PA2542, Translocation/assembly module TamB, Pseudomonas aeruginosa

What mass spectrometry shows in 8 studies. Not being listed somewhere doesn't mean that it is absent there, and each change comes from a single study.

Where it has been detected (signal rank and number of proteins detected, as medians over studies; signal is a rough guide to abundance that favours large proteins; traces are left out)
• cultured cells  no. 1800 of 3300 (7 studies, 640 to 2800)
• cultured cells (Pseudomonas aeruginosa with Pseudomonas phage phiKZ)  no. 1900 of 3300 (1 study)
• cultured cells (Pseudomonas aeruginosa with Pseudomonas phage WCHPA-P1)  no. 2100 of 3400 (1 study)

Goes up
• carbenicillin (4 h) vs untreated 4 h control [Pseudomonas aeruginosa clinical isolate LESB58 grown in cation-adjusted Mueller-Hinton broth]: 3-fold (n=4)

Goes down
• oxaborole-resistant mutant 5 vs wild type [Pseudomonas aeruginosa cultured in LB medium to early stationary phase]: 4.8-fold (n=4)
• oxaborole-resistant mutant 7 vs wild type [Pseudomonas aeruginosa cultured in LB medium to early stationary phase]: 7.8-fold (n=4)
• oxaborole-resistant mutant 11 vs wild type [Pseudomonas aeruginosa cultured in LB medium to early stationary phase]: 2.8-fold (n=4)
• 10 µM D3 vs DMSO [Pseudomonas aeruginosa PAO1 cells]: 1.6-fold (n=4)